Title: Arabidopsis thaliana MQD19.19 – Aluminum induced protein with YGL and LRDR motifs

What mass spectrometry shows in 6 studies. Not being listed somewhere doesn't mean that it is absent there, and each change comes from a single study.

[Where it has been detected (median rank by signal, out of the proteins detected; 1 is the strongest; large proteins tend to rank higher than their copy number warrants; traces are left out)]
- mature pollen  no. 340 of 3700 (1 study)
- seed  no. 3100 of 7800 (1 study)

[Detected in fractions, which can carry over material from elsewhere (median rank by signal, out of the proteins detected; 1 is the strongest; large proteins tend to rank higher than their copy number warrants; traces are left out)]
- cell suspension culture, soluble fraction  no. 1400 of 6000 (1 study)

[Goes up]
- seeds of Arabidopsis thaliana Col-0 | 72 h vs 48 h after imbibition | 1.8-fold (n=3)

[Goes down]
- seeds of Arabidopsis thaliana accession Cvi-0 vs seeds of Arabidopsis thaliana accession Col-0 | Cvi-0 vs Col-0, imbibed seeds, polysomal fraction | 2.6-fold (n=3)

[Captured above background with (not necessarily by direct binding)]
- pull-downs from leaves of four-week-old Arabidopsis thaliana plants 24 h after inoculation with Pseudomonas syringae pv. maculicola ES4326 | M1-linked tetraubiquitin pull-down vs monoubiquitin | 2.1-fold (n=3)